## Gallus gallus ARCN1 (Coatomer subunit delta)

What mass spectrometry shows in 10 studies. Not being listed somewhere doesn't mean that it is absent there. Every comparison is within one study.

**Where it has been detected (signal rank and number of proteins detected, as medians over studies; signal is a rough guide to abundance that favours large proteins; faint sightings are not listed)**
- bursa of Fabricius (Gallus gallus with Reticuloendotheliosis virus): no. 130 of 5600 (1 study)
- DT40 cells: no. 340 of 5100 (2 studies, 270 to 420)
- DF-1 cells: no. 340 of 2800 (1 study)
- DF-1 cells (Gallus gallus with Infectious bursal disease virus): no. 360 of 2900 (1 study)
- brain: no. 680 of 6300 (1 study)
- liver: no. 640 of 3300 (2 studies)
- midbrain: no. 860 of 5800 (1 study)
- skeletal muscle: no. 450 of 1000 (1 study)
- embryonic fibroblasts: no. 800 of 2300 (1 study)
- upper beak epithelium: no. 680 of 1500 (1 study)
- egg tooth: no. 700 of 1400 (1 study)

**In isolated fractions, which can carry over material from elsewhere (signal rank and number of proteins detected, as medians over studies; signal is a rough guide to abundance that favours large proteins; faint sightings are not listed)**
- DT40 cells, chromatin: no. 970 of 4200 (1 study)